Title: Os01g0927900 (aspartate kinase) in Oryza sativa

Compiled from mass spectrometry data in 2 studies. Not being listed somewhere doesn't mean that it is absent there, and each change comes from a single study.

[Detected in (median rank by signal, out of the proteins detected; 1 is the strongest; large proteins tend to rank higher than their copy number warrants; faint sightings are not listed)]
seedling | #1400 of 4200 (1 study)
shoot (Oryza sativa with Rhizoctonia solani) | #1900 of 4300 (1 study)
shoot | #2000 of 4300 (1 study)